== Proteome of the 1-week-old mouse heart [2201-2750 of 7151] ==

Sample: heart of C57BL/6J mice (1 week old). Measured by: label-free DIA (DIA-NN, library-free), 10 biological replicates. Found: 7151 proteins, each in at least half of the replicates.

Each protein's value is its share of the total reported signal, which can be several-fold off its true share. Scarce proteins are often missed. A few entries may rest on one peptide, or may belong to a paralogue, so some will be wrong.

Gene name,Protein name,Share (ppm)
Klhl40,Kelch-like protein 40,30
Arhgef2,Rho guanine nucleotide exchange factor 2,30
Magt1,Dolichyl-diphosphooligosaccharide--protein glycosyltransferase subunit MAGT1,30
Tgfbi,Transforming growth factor-beta-induced protein ig-h3,30
Ppp1r12c,Protein phosphatase 1 regulatory subunit 12C,30
Asrgl1,Isoaspartyl peptidase/L-asparaginase,30
Dnajb6,DnaJ homolog subfamily B member 6,30
Ces1d,Carboxylesterase 1D,30
Drg2,Developmentally-regulated GTP-binding protein 2,30
Casp6,Caspase-6,30
Ptgds,Prostaglandin-H2 D-isomerase,30
Septin10,Septin-10,30
Tab2,TGF-beta-activated kinase 1 and MAP3K7-binding protein 2,30
Ndufaf5,"Arginine-hydroxylase NDUFAF5, mitochondrial",30
Mavs,Mitochondrial antiviral-signaling protein,30
Rbbp4,Histone-binding protein RBBP4,30
Podxl,Podocalyxin,30
Isyna1,Inositol-3-phosphate synthase 1,30
Galk2,N-acetylgalactosamine kinase,30
Palmd,Palmdelphin,30
Thop1,Thimet oligopeptidase,30
Tsn,Translin,30
Cdk5,Cyclin-dependent kinase 5,30
Chp1,Calcineurin B homologous protein 1,30
Krt7,"Keratin, type II cytoskeletal 7",30
Ppp6c,Serine/threonine-protein phosphatase 6 catalytic subunit,30
Atp6ap1,V-type proton ATPase subunit S1,30
Cul4a,Cullin-4A,30
Slc3a2,Amino acid transporter heavy chain SLC3A2,30
Acly,ATP-citrate synthase,30
Plekhf1,Pleckstrin homology domain-containing family F member 1,30
Perm1,PGC-1 and ERR-induced regulator in muscle protein 1,30
Smchd1,Structural maintenance of chromosomes flexible hinge domain-containing protein 1,30
Acacb,Acetyl-CoA carboxylase 2,29
Syngr2,Synaptogyrin-2,29
Hmgn5,High mobility group nucleosome-binding domain-containing protein 5,29
Dguok,"Deoxyguanosine kinase, mitochondrial",29
Oplah,5-oxoprolinase,29
Npepl1,Probable aminopeptidase NPEPL1,29
Hspa2,Heat shock-related 70 kDa protein 2,29
Atpaf1,ATP synthase mitochondrial F1 complex assembly factor 1,29
Svil,Supervillin,29
Ppp2r5c,Serine/threonine-protein phosphatase 2A 56 kDa regulatory subunit gamma isoform,29
Pqbp1,Polyglutamine-binding protein 1,29
Srpra,Signal recognition particle receptor subunit alpha,29
Clip1,CAP-Gly domain-containing linker protein 1,29
Txnrd2,"Thioredoxin reductase 2, mitochondrial",29
Ncln,BOS complex subunit NCLN,29
Synpo2,Synaptopodin-2,29
Nudt5,ADP-sugar pyrophosphatase,29
Scfd1,Sec1 family domain-containing protein 1,29
Inpp5a,Inositol polyphosphate-5-phosphatase A,29
Get4,Golgi to ER traffic protein 4 homolog,29
Mtres1,Mitochondrial transcription rescue factor 1,29
Hdac1,Histone deacetylase 1,29
Smu1,WD40 repeat-containing protein SMU1,29
Kdm4a,Lysine-specific demethylase 4A,29
Rbfox2,RNA binding protein fox-1 homolog 2,29
Pon3,Serum paraoxonase/lactonase 3,29
Nampt,Nicotinamide phosphoribosyltransferase,29
Ampd3,AMP deaminase 3,29
Arfgap2,ADP-ribosylation factor GTPase-activating protein 2,29
Mcat,"Malonyl-CoA-acyl carrier protein transacylase, mitochondrial",29
Fam98b,Protein FAM98B,29
Appl1,DCC-interacting protein 13-alpha,29
Supt16h,FACT complex subunit SPT16,29
Fhl3,Four and a half LIM domains protein 3,29
Osbpl8,Oxysterol-binding protein-related protein 8,29
Serpinf2,Alpha-2-antiplasmin,29
Gga1,ADP-ribosylation factor-binding protein GGA1,29
Sephs1,"Selenide, water dikinase 1",29
Ncstn,Nicastrin,29
Dctn6,Dynactin subunit 6,29
Tpp1,Tripeptidyl-peptidase 1,29
Nln,"Neurolysin, mitochondrial",29
Ago2,Protein argonaute-2,29
Ppp2r5d,Serine/threonine-protein phosphatase 2A 56 kDa regulatory subunit,29
Plg,Plasminogen,29
Pitpnb,Phosphatidylinositol transfer protein beta isoform,29
Ddx21,Nucleolar RNA helicase 2,29
Lamtor4,Ragulator complex protein LAMTOR4,29
Dnajb11,DnaJ homolog subfamily B member 11,28
Gpc1,Glypican-1,28
Map1lc3b,Microtubule-associated protein 1 light chain 3 beta,28
Mon2,Protein MON2 homolog,28
Hgs,Hepatocyte growth factor-regulated tyrosine kinase substrate,28
Aldh18a1,Delta-1-pyrroline-5-carboxylate synthase,28
Rasip1,Ras-interacting protein 1,28
Ppp3r1,Calcineurin subunit B type 1,28
Pcnp,PEST proteolytic signal-containing nuclear protein,28
Me1,NADP-dependent malic enzyme,28
Mob1b/Mob1a,MOB kinase activator 1B,28
Snw1,SNW domain-containing protein 1,28
Ccdc47,PAT complex subunit CCDC47,28
Psmg2,Proteasome assembly chaperone 2,28
Ighg1,"Ig gamma-1 chain C region, membrane-bound form",28
Nploc4,Nuclear protein localization protein 4 homolog,28
Mtus1,Microtubule-associated tumor suppressor 1 homolog,28
Prune1,Exopolyphosphatase PRUNE1,28
Pepd,Xaa-Pro dipeptidase,28
Chchd10,Coiled-coil-helix-coiled-coil-helix domain-containing 10,28
Myo1b,Unconventional myosin-Ib,28
Afg1l,AFG1-like ATPase,28
Krt78,Keratin 78,28
Coq4,"Ubiquinone biosynthesis protein COQ4 homolog, mitochondrial",28
Capn13,Calpain-13,28
Timm21,Mitochondrial import inner membrane translocase subunit Tim21,28
Lmcd1,LIM and cysteine-rich domains protein 1,28
Smarcd1,SWI/SNF-related matrix-associated actin-dependent regulator of chromatin subfamily D member 1,28
Emc7,Endoplasmic reticulum membrane protein complex subunit 7,28
H1f10,"H1 histone family, member X",28
Nop58,Nucleolar protein 58,28
Pvr,Poliovirus receptor,28
Rpa3,Replication protein A 14 kDa subunit,28
Dhtkd1,2-oxoadipate dehydrogenase complex component E1,28
Vamp8,Vesicle-associated membrane protein 8,28
Anpep,Aminopeptidase N,28
Cul2,Cullin-2,28
Preb,Guanine nucleotide-exchange factor SEC12,28
Gstk1,Glutathione S-transferase kappa 1,28
Eed,Polycomb protein EED,28
Fadd,FAS-associated death domain protein,28
Mypn,Myopalladin,28
Nif3l1,NIF3-like protein 1,28
Dynlt1,Dynein light chain Tctex-type 1,28
Fitm1,Fat storage-inducing transmembrane protein 1,28
Dlg1,Disks large homolog 1,28
Larp7,La-related protein 7,27
Tmsb4x,Thymosin beta-4,27
Armc1,Armadillo repeat-containing protein 1,27
Ptgis,Prostacyclin synthase,27
Naa10,N-alpha-acetyltransferase 10,27
Bag1,BAG family molecular chaperone regulator 1,27
Hat1,Histone acetyltransferase type B catalytic subunit,27
Bpnt1,"3'(2'),5'-bisphosphate nucleotidase 1",27
Mydgf,Myeloid-derived growth factor,27
Fam98a,Protein FAM98A,27
Pts,6-pyruvoyl tetrahydrobiopterin synthase,27
Nmral1,NmrA-like family domain-containing protein 1,27
Septin6,Septin-6,27
Nrp1,Neuropilin-1,27
Tgfb1i1,Transforming growth factor beta-1-induced transcript 1 protein,27
Tmem38a,Trimeric intracellular cation channel type A,27
Sart3,"Spliceosome associated factor 3, U4/U6 recycling protein",27
Camk1,Calcium/calmodulin-dependent protein kinase type 1,27
Mpst,3-mercaptopyruvate sulfurtransferase,27
Sec23ip,SEC23-interacting protein,27
Chtop,Chromatin target of PRMT1 protein,27
Rnpep,Aminopeptidase B,27
Smpd2,Sphingomyelin phosphodiesterase 2,27
Steap3,Metalloreductase STEAP3,27
Clic5,Chloride intracellular channel protein 5,27
Tmem160,Transmembrane protein 160,27
Homer1,Homer protein homolog 1,27
Ces1c,Carboxylesterase 1C,27
Sbds,Ribosome maturation protein SBDS,27
Ist1,IST1 homolog,27
Lpl,Lipoprotein lipase,27
Ergic1,Endoplasmic reticulum-Golgi intermediate compartment protein 1,27
Limd1,LIM domain-containing protein 1,27
Q91V76,Ester hydrolase C11orf54 homolog,27
Igfbp7,Insulin-like growth factor-binding protein 7,27
Abcc9,ATP-binding cassette sub-family C member 9,27
Mfap4,Microfibril-associated glycoprotein 4,27
Commd9,COMM domain-containing protein 9,27
Afdn,Afadin,27
Hnrnpll,Heterogeneous nuclear ribonucleoprotein L-like,27
Gss,Glutathione synthetase,27
Ddx46,Probable ATP-dependent RNA helicase DDX46,27
Srp72,Signal recognition particle subunit SRP72,27
Copz1,Coatomer subunit zeta-1,27
Mrps2,Small ribosomal subunit protein uS2m,27
Prc1,Protein regulator of cytokinesis 1,27
Dmac2l,"ATP synthase subunit s, mitochondrial",27
Acsf3,"Malonate--CoA ligase ACSF3, mitochondrial",27
Tra2a,Transformer-2 protein homolog alpha,27
Echdc3,"Enoyl-CoA hydratase domain-containing protein 3, mitochondrial",27
Faf1,FAS-associated factor 1,27
Cds2,Phosphatidate cytidylyltransferase 2,27
Rpl22l1,Ribosomal protein eL22-like 1,27
Gm56451,"Predicted gene, 56451",27
Itih1,Inter-alpha-trypsin inhibitor heavy chain H1,27
Rangap1,Ran GTPase-activating protein 1,27
Nrap,Nebulin-related-anchoring protein,27
Glipr2,Golgi-associated plant pathogenesis-related protein 1,27
Timm22,Mitochondrial import inner membrane translocase subunit Tim22,27
Atp6v0a1,V-type proton ATPase 116 kDa subunit a 1,27
Tmem70,"Transmembrane protein 70, mitochondrial",27
Bola2,BolA-like protein 2,27
Srsf4,Serine/arginine-rich splicing factor 4,26
Sf3b6,Splicing factor 3B subunit 6,26
Sorbs3,Vinexin,26
Psme3,Proteasome activator complex subunit 3,26
Fyco1,FYVE and coiled-coil domain-containing protein 1,26
Mecp2,Methyl-CpG-binding protein 2,26
Nrm,Nurim,26
Samhd1,Deoxynucleoside triphosphate triphosphohydrolase SAMHD1,26
Rprd1b,Regulation of nuclear pre-mRNA domain-containing protein 1B,26
Guf1,"Translation factor Guf1, mitochondrial",26
Synj2bp,Synaptojanin-2-binding protein,26
Nudt4,Diphosphoinositol polyphosphate phosphohydrolase 2,26
Colgalt1,Procollagen galactosyltransferase 1,26
Eea1,Early endosome antigen 1,26
Cpne1,Copine-1,26
Rnft2,RING finger and transmembrane domain-containing protein 2,26
Arhgap18,Rho GTPase-activating protein 18,26
Ythdf3,YTH domain-containing family protein 3,26
Lamtor1,Ragulator complex protein LAMTOR1,26
Ly6c1,Lymphocyte antigen 6C1,26
Gnai3,Guanine nucleotide-binding protein G(i) subunit alpha-3,26
Mvp,Major vault protein,26
Cmas,N-acylneuraminate cytidylyltransferase,26
Cr1l,Complement component receptor 1-like protein,26
Crtap,Cartilage-associated protein,26
Lamtor5,Ragulator complex protein LAMTOR5,26
Arl6ip1,ADP-ribosylation factor-like protein 6-interacting protein 1,26
Cdk1,Cyclin-dependent kinase 1,26
Niban2,Protein Niban 2,26
Snap91,Clathrin coat assembly protein AP180,26
Mapkapk2,MAP kinase-activated protein kinase 2,26
Ccdc25,Coiled-coil domain-containing protein 25,26
Dctn4,Dynactin subunit 4,26
Rpa1,Replication protein A 70 kDa DNA-binding subunit,26
Rab22a,Ras-related protein Rab-22A,26
Acox1,Peroxisomal acyl-coenzyme A oxidase 1,26
Pym1,Partner of Y14 and mago,26
Scamp3,Secretory carrier-associated membrane protein 3,26
Vldlr,Very low-density lipoprotein receptor,26
Iah1,Isoamyl acetate-hydrolyzing esterase 1 homolog,26
Pnn,Pinin,26
Slc25a24,Mitochondrial adenyl nucleotide antiporter SLC25A24,26
Lsm14a,Protein LSM14 homolog A,26
Copg2,Coatomer subunit gamma-2,26
Rap2c,Ras-related protein Rap-2c,26
Atp6v1c1,V-type proton ATPase subunit C 1,26
Dnajc7,DnaJ homolog subfamily C member 7,26
Nck1,SH2/SH3 adapter protein Nck1,26
Ubap2,Ubiquitin-associated protein 2,26
Mrpl54,Large ribosomal subunit protein mL54,26
Rnf20,E3 ubiquitin-protein ligase BRE1A,26
Mrps21,Small ribosomal subunit protein bS21m,26
Prpf6,Pre-mRNA-processing factor 6,26
Cul1,Cullin-1,26
Fxr2,RNA-binding protein FXR2,25
Limch1,LIM and calponin homology domains-containing protein 1,25
Steap4,Metalloreductase STEAP4,25
P4ha2,Prolyl 4-hydroxylase subunit alpha-2,25
Sun2,SUN domain-containing protein 2,25
Acss3,"Acyl-CoA synthetase short-chain family member 3, mitochondrial",25
Gng11,Guanine nucleotide-binding protein G(I)/G(S)/G(O) subunit gamma-11,25
Dr1,Protein Dr1,25
Cobll1,Cordon-bleu protein-like 1,25
Ttbk1,Tau-tubulin kinase 1,25
Chmp3,Charged multivesicular body protein 3,25
Ucp3,Putative mitochondrial transporter UCP3,25
Acy1,Aminoacylase-1,25
Mtfr1l,Mitochondrial fission regulator 1-like,25
Syne2,Nesprin-2,25
Sec24d,"Sec24-related gene family, member D (S. cerevisiae)",25
Trip12,E3 ubiquitin-protein ligase TRIP12,25
Gphn,Gephyrin,25
Cryz,Quinone oxidoreductase,25
Naalad2,N-acetylated-alpha-linked acidic dipeptidase 2,25
Wnk3,Serine/threonine-protein kinase WNK3,25
Pam,Peptidyl-glycine alpha-amidating monooxygenase,25
Pdcl3,Phosducin-like protein 3,25
Coasy,Bifunctional coenzyme A synthase,25
Gucy1a1,Guanylate cyclase soluble subunit alpha-1,25
Sec62,Translocation protein SEC62,25
Ogt,UDP-N-acetylglucosamine--peptide N-acetylglucosaminyltransferase 110 kDa subunit,25
Kcnt1,Potassium channel subfamily T member 1,25
Zmpste24,CAAX prenyl protease 1 homolog,25
Mul1,Mitochondrial ubiquitin ligase activator of NFKB 1,25
Hal,Histidine ammonia-lyase,25
Ciapin1,Anamorsin,25
Xrcc3,DNA repair protein XRCC3,25
Rbms2,"RNA-binding motif, single-stranded-interacting protein 2",25
Nup155,Nuclear pore complex protein Nup155,25
Asf1a,Histone chaperone ASF1A,25
Tpd52,Tumor protein D52,25
Acss2,"Acetyl-coenzyme A synthetase, cytoplasmic",25
Dbn1,Drebrin,25
Psmd5,26S proteasome non-ATPase regulatory subunit 5,25
Cavin3,Caveolae-associated protein 3,25
Lamtor3,Ragulator complex protein LAMTOR3,25
Vps28,Vacuolar protein sorting-associated protein 28 homolog,25
Wasf2,Actin-binding protein WASF2,25
Gstz1,Maleylacetoacetate isomerase,25
Nit1,Deaminated glutathione amidase,25
Kif1b,Kinesin-like protein KIF1B,25
Thbs1,Thrombospondin-1,25
Derl1,Derlin-1,25
Chmp1a,Charged multivesicular body protein 1a,25
Tnks1bp1,182 kDa tankyrase-1-binding protein,25
Osgep,tRNA N6-adenosine threonylcarbamoyltransferase,25
Agps,"Alkyldihydroxyacetonephosphate synthase, peroxisomal",25
Naa50,N-alpha-acetyltransferase 50,25
Timm10b,Mitochondrial import inner membrane translocase subunit Tim10 B,25
Rexo2,"Oligoribonuclease, mitochondrial",25
Emc8,ER membrane protein complex subunit 8,24
Tmem126b,"Complex I assembly factor TMEM126B, mitochondrial",24
Ppp1r13l,RelA-associated inhibitor,24
Srrm1,Serine/arginine repetitive matrix protein 1,24
Faf2,FAS-associated factor 2,24
Nadk2,"NAD kinase 2, mitochondrial",24
Bacc1,BPTF-associated chromatin complex component 1,24
Edc4,Enhancer of mRNA-decapping protein 4,24
Dpysl4,Dihydropyrimidinase-related protein 4,24
Usp10,Ubiquitin carboxyl-terminal hydrolase 10,24
Ilvbl,2-hydroxyacyl-CoA lyase 2,24
Dkc1,H/ACA ribonucleoprotein complex subunit DKC1,24
F2,Prothrombin,24
Naga,Alpha-N-acetylgalactosaminidase,24
Edf1,Endothelial differentiation-related factor 1,24
Ptgfrn,Prostaglandin F2 receptor negative regulator,24
Cd151,CD151 antigen,24
Cul3,Cullin-3,24
Nckap1,Nck-associated protein 1,24
Igbp1,Immunoglobulin-binding protein 1,24
Ipo9,Importin-9,24
Fer1l4,Fer-1-like protein 4,24
Hspa1a,Heat shock 70 kDa protein 1A,24
Abhd16a,Phosphatidylserine lipase ABHD16A,24
Serf2,Small EDRK-rich factor 2,24
Klc4,Kinesin light chain 4,24
Dctn5,Dynactin subunit 5,24
Tor1aip1,Torsin-1A-interacting protein 1,24
Rab12,Ras-related protein Rab-12,24
L3hypdh,Trans-L-3-hydroxyproline dehydratase,24
Hdgfl2,Hepatoma-derived growth factor-related protein 2,24
Rala,Ras-related protein Ral-A,24
Arhgef1,Rho guanine nucleotide exchange factor 1,24
Fryl,FRY-like transcription coactivator,24
Mthfd1l,"Monofunctional C1-tetrahydrofolate synthase, mitochondrial",24
Lima1,LIM domain and actin-binding protein 1,24
Nt5c3b,7-methylguanosine phosphate-specific 5'-nucleotidase,24
Tmem43,Transmembrane protein 43,24
Rnf213,E3 ubiquitin-protein ligase RNF213,24
Ndufaf4,NADH dehydrogenase [ubiquinone] 1 alpha subcomplex assembly factor 4,24
Stat1,Signal transducer and activator of transcription 1,24
Bcl7c,B-cell CLL/lymphoma 7 protein family member C,24
Adss2,Adenylosuccinate synthetase isozyme 2,24
Ube2r2,Ubiquitin-conjugating enzyme E2 R2,24
Mapk8ip2,C-Jun-amino-terminal kinase-interacting protein 2,24
Ddx23,RNA helicase,24
Pdxdc1,Pyridoxal-dependent decarboxylase domain-containing protein 1,24
Abcb10,"ATP-binding cassette sub-family B member 10, mitochondrial",24
Map2k4,Dual specificity mitogen-activated protein kinase kinase 4,24
Ppat,Amidophosphoribosyltransferase,24
Coq10a,Coenzyme Q10A,24
Supv3l1,"ATP-dependent RNA helicase SUPV3L1, mitochondrial",24
Cp,Ceruloplasmin,24
Naa25,"N-alpha-acetyltransferase 25, NatB auxiliary subunit",24
Cept1,Choline/ethanolaminephosphotransferase 1,24
Arl8a,ADP-ribosylation factor-like protein 8A,24
Ptgr1,Prostaglandin reductase 1,24
Ca14,Carbonic anhydrase 14,24
Smarca4,SWI/SNF-related matrix-associated actin-dependent regulator of chromatin subfamily A member 4,24
Gmpr2,GMP reductase 2,24
Itih3,Inter-alpha-trypsin inhibitor heavy chain H3,24
Isca1,"Iron-sulfur cluster assembly 1 homolog, mitochondrial",24
Nol3,Nucleolar protein 3,24
Prpf40a,Pre-mRNA-processing factor 40 homolog A,24
Luc7l3,Luc7-like protein 3,24
Baz1b,Tyrosine-protein kinase BAZ1B,24
Oga,Protein O-GlcNAcase,23
Polr3f,DNA-directed RNA polymerase III subunit RPC6,23
Cd9,CD9 antigen,23
Cacna2d1,Voltage-dependent calcium channel subunit alpha-2/delta-1,23
Ublcp1,Ubiquitin-like domain-containing CTD phosphatase 1,23
Dnmt1,DNA (cytosine-5)-methyltransferase 1,23
Ntmt1,N-terminal Xaa-Pro-Lys N-methyltransferase 1,23
Maip1,"m-AAA protease-interacting protein 1, mitochondrial",23
Capn1,Calpain-1 catalytic subunit,23
Dnmt3a,DNA (cytosine-5)-methyltransferase 3A,23
Ccs,Copper chaperone for superoxide dismutase,23
Pald1,Paladin,23
Hmbs,Porphobilinogen deaminase,23
Maoa,Amine oxidase [flavin-containing] A,23
Lcmt1,Leucine carboxyl methyltransferase 1,23
Htatsf1,17S U2 SnRNP complex component HTATSF1,23
Tcap,Telethonin,23
Hook3,Protein Hook homolog 3,23
Tuba8,Tubulin alpha-8 chain,23
Or6n2,Olfactory receptor,23
Ptk2,Focal adhesion kinase 1,23
Mrc2,C-type mannose receptor 2,23
Arl1,ADP-ribosylation factor-like protein 1,23
Dhrs7c,Dehydrogenase/reductase SDR family member 7C,23
Plod3,Multifunctional procollagen lysine hydroxylase and glycosyltransferase LH3,23
Pbxip1,Pre-B-cell leukemia transcription factor-interacting protein 1,23
Atp6v1f,V-type proton ATPase subunit F,23
Xrn2,5'-3' exoribonuclease 2,23
Nck2,Cytoplasmic protein NCK2,23
Usp47,Ubiquitin carboxyl-terminal hydrolase 47,23
Ppih,Peptidyl-prolyl cis-trans isomerase H,23
Dtymk,Thymidylate kinase,23
Rad23a,UV excision repair protein RAD23 homolog A,23
Frmd4a,FERM domain-containing protein 4A,23
Pbdc1,Protein PBDC1,23
Tafazzin,Tafazzin,23
Mfn2,Mitofusin-2,23
Lias,"Lipoyl synthase, mitochondrial",23
Palm,Paralemmin-1,23
Rab11fip5,Rab11 family-interacting protein 5,23
Slc30a9,"Proton-coupled zinc antiporter SLC30A9, mitochondrial",23
Smad2,Mothers against decapentaplegic homolog 2,23
Rad21,Double-strand-break repair protein rad21 homolog,23
Apoc1,Apolipoprotein C-I,23
Tomm34,Mitochondrial import receptor subunit TOM34,23
Ppox,Protoporphyrinogen oxidase,23
Cpsf7,Cleavage and polyadenylation specificity factor subunit 7,23
Muc6,Mucin-6,23
Larp1,La-related protein 1,23
Ndrg4,Protein NDRG4,23
Epb41,Protein 4.1,23
Pofut2,GDP-fucose protein O-fucosyltransferase 2,23
Plce1,"1-phosphatidylinositol 4,5-bisphosphate phosphodiesterase epsilon-1",23
Fmc1,Protein FMC1 homolog,23
Bles03,UPF0696 protein C11orf68 homolog,23
Slc29a1,Equilibrative nucleoside transporter 1,23
Art3,Ecto-ADP-ribosyltransferase 3,23
Lama5,Laminin subunit alpha-5,23
Txnip,Thioredoxin-interacting protein,23
Ppm1f,Protein phosphatase 1F,23
Prpf31,U4/U6 small nuclear ribonucleoprotein Prp31,23
Ppp1r3d,Protein phosphatase 1 regulatory subunit,23
Prkra,Interferon-inducible double-stranded RNA-dependent protein kinase activator A,23
Hexb,Beta-hexosaminidase subunit beta,23
Selenot,Thioredoxin reductase-like selenoprotein T,22
Gar1,H/ACA ribonucleoprotein complex subunit 1,22
Gnao1,Guanine nucleotide-binding protein G(o) subunit alpha,22
Rbm25,RNA-binding protein 25,22
Timm17b,Mitochondrial import inner membrane translocase subunit Tim17-B,22
Gvin1,Interferon-induced very large GTPase 1,22
Ankfy1,Rabankyrin-5,22
Kpna2,Importin subunit alpha-1,22
Timm29,Mitochondrial import inner membrane translocase subunit Tim29,22
Csk,Tyrosine-protein kinase CSK,22
Golga2,Golgin subfamily A member 2,22
Lmf2,Lipase maturation factor 2,22
Actbl2,Beta-actin-like protein 2,22
Ptk7,Inactive tyrosine-protein kinase 7,22
Ahnak2,AHNAK nucleoprotein 2,22
Iba57,"Iron-sulfur cluster assembly factor IBA57, mitochondrial",22
Snf8,Vacuolar-sorting protein SNF8,22
Arfip1,Arfaptin-1,22
Psmf1,Proteasome inhibitor PI31 subunit,22
Bpgm,Bisphosphoglycerate mutase,22
Gm28269,Predicted gene 28269,22
Q6PIU9,Uncharacterized protein FLJ45252 homolog,22
Nek7,Serine/threonine-protein kinase Nek7,22
Tollip,Toll-interacting protein,22
Mrps33,Small ribosomal subunit protein mS33,22
Snrpb2,U2 small nuclear ribonucleoprotein B'',22
Dclk2,Serine/threonine-protein kinase DCLK2,22
Cenpw,Centromere protein W,22
Mapre3,Microtubule-associated protein RP/EB family member 3,22
Atg3,Ubiquitin-like-conjugating enzyme ATG3,22
Mri1,Methylthioribose-1-phosphate isomerase,22
Snx5,Sorting nexin-5,22
Apob,Apolipoprotein B-100,22
Psmg1,Proteasome assembly chaperone 1,22
Tspo,Translocator protein,22
Rragc,Ras-related GTP-binding protein C,22
Ppp1r3a,Protein phosphatase 1 regulatory subunit 3A,22
Atp6v1g1,V-type proton ATPase subunit G 1,22
Nudcd2,NudC domain-containing protein 2,22
Slc12a1,Solute carrier family 12 member 1,22
Sdhaf2,"Succinate dehydrogenase assembly factor 2, mitochondrial",22
Prpf3,U4/U6 small nuclear ribonucleoprotein Prp3,22
Fbxo40,F-box only protein 40,22
Guk1,Guanylate kinase,22
Mrps14,Small ribosomal subunit protein uS14m,22
H6pd,GDH/6PGL endoplasmic bifunctional protein,22
Khdrbs3,"KH domain-containing, RNA-binding, signal transduction-associated protein 3",22
Tmem30a,Cell cycle control protein 50A,22
Vps26b,Vacuolar protein sorting-associated protein 26B,22
Dnajc3,DnaJ homolog subfamily C member 3,22
Stx6,Syntaxin-6,22
Rab3a,Ras-related protein Rab-3A,22
Ube2a,Ubiquitin-conjugating enzyme E2 A,22
Prcp,Lysosomal Pro-X carboxypeptidase,22
Ppp1cc,Serine/threonine-protein phosphatase PP1-gamma catalytic subunit,22
Atxn2,Ataxin-2,22
Slc25a10,Mitochondrial dicarboxylate carrier,22
Hck,Tyrosine-protein kinase HCK,22
Emc4,ER membrane protein complex subunit 4,22
Pcp4l1,Purkinje cell protein 4-like protein 1,22
Speg,Striated muscle-specific serine/threonine-protein kinase,22
Mrpl35,Large ribosomal subunit protein bL35m,22
Gmppb,Mannose-1-phosphate guanylyltransferase catalytic subunit beta,22
Dpt,Dermatopontin,22
Slain2,SLAIN motif-containing protein 2,22
Aip,AH receptor-interacting protein,22
Wipi1,WD repeat domain phosphoinositide-interacting protein 1,22
Uckl1,Uridine-cytidine kinase-like 1,22
Fuom,Fucose mutarotase,22
Idi1,Isopentenyl-diphosphate Delta-isomerase 1,21
Fto,Alpha-ketoglutarate-dependent dioxygenase FTO,21
Adam10,Disintegrin and metalloproteinase domain-containing protein 10,21
Smurf1,E3 ubiquitin-protein ligase SMURF1,21
Atp1b2,Sodium/potassium-transporting ATPase subunit beta-2,21
Nsun2,RNA cytosine C(5)-methyltransferase NSUN2,21
Trnt1,"CCA tRNA nucleotidyltransferase 1, mitochondrial",21
Stx7,Syntaxin-7,21
Cmc1,COX assembly mitochondrial protein homolog,21
Q8C3W1,Uncharacterized protein C1orf198 homolog,21
Hpcal1,Hippocalcin-like protein 1,21
Rraga,Ras-related GTP-binding protein A,21
Pdcd11,Protein RRP5 homolog,21
Cstf2,Cleavage stimulation factor subunit 2,21
Klc2,Kinesin light chain 2,21
Ppcs,Phosphopantothenate--cysteine ligase,21
Prob1,Proline-rich basic protein 1,21
Mmaa,"Methylmalonic aciduria type A homolog, mitochondrial",21
Yme1l1,ATP-dependent zinc metalloprotease YME1L1,21
Capg,Macrophage-capping protein,21
Txn2,"Thioredoxin, mitochondrial",21
Ppp1r14a,Protein phosphatase 1 regulatory subunit 14A,21
Myo15a,Unconventional myosin-XV,21
Smim26,"Gene model 561, (NCBI)",21
Diablo,Diablo IAP-binding mitochondrial protein,21
Cyth1,Cytohesin-1,21
Tiam1,Rho guanine nucleotide exchange factor TIAM1,21
Sf3b4,Splicing factor 3B subunit 4,21
Fnta,Protein farnesyltransferase/geranylgeranyltransferase type-1 subunit alpha,21
Tha1,L-threonine aldolase,21
Apmap,Adipocyte plasma membrane-associated protein,21
Cyp51a1,Lanosterol 14-alpha demethylase,21
Stx4,Syntaxin-4,21
Dst,Dystonin,21
Lrrc39,Leucine-rich repeat-containing protein 39,21
Gtpbp1,GTP-binding protein 1,21
Sar1a,Small COPII coat GTPase SAR1A,21
Fam210a,Protein FAM210A,21
Srsf9,Serine/arginine-rich splicing factor 9,21
Hexa,Beta-hexosaminidase subunit alpha,21
Myzap,Myocardial zonula adherens protein,21
Ushbp1,Harmonin-binding protein USHBP1,21
Pptc7,Protein phosphatase PTC7 homolog,21
Emilin2,EMILIN-2,21
Strn4,Striatin-4,21
Ppbp,Chemokine subfamily B Cys-X-Cys,21
Eny2,Transcription and mRNA export factor ENY2,21
Babam2,BRISC and BRCA1-A complex member 2,21
Dtna,Dystrobrevin alpha,21
Pde12,"2',5'-phosphodiesterase 12",21
Polr2b,DNA-directed RNA polymerase II subunit RPB2,21
Pygl,"Glycogen phosphorylase, liver form",21